**sdhA (succinate dehydrogenase subunit A), Haloferax volcanii [HVO_2808]**

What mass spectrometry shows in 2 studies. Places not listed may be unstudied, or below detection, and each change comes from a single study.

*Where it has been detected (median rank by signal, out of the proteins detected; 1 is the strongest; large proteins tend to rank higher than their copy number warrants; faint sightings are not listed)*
* cultured cells | #140 of 2200 (1 study)

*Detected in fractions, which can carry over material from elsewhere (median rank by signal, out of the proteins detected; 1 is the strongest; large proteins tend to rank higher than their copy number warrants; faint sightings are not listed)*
* cultured cells, membranes | #75 of 2200 (1 study)
* cultured cells, soluble fraction | #500 of 2200 (1 study)